# Trans-aconitate methyltransferase, putative (PP_2545) in Pseudomonas putida

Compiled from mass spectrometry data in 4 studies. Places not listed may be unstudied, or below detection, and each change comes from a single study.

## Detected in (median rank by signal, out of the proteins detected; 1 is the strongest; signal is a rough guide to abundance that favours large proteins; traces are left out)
• cultured cells — no. 1300 of 1900 (4 studies, 1100 to 1400)

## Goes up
• 48 h vs 8 h in deepwell plates, in Pseudomonas putida KT2440 engineered strain 2595: 2.6x (n=3)

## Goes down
• glucose with acetate vs glucose alone, in Pseudomonas putida KT2440 wild-type strain cultures: 2.7x (n=3)